## agt-1 (AlkylGuanine DNA alkylTransferase), Caenorhabditis elegans [Q2HQK2]

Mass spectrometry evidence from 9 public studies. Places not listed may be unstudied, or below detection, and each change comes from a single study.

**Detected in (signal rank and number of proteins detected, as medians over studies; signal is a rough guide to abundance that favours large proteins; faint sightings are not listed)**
  whole organism — no. 2300 of 5200 (2 studies, 2200 to 2400)
  whole animal — no. 2800 of 5500 (2 studies, 2200 to 3400)
  whole body — no. 2800 of 5100 (4 studies, 2100 to 3200)

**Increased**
  whole adult C. elegans worms | day 5 vs day 1 of adulthood, wild type | 3-fold (n=4)
  whole adult C. elegans worms | day 15 vs day 1 of adulthood, wild type | 7.2-fold (n=4)

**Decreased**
  whole L1 larvae of Caenorhabditis elegans (wild type N2) | UV-B (60 mJ/cm2, 6 h) vs mock treatment | 1.9-fold (n=5)
  whole L1 larvae of Caenorhabditis elegans lin-52(n771) mutants | UV-B (60 mJ/cm2, 6 h) vs mock treatment | 2-fold (n=5)
  whole adult C. elegans worms | daf-2(e1370) vs wild type, both at day 15 of adulthood | 54-fold (n=4)
  whole adult Caenorhabditis elegans worms fed E. coli HT115 | adult day 12 vs adult day 2, both control RNAi | 1.6-fold (n=5)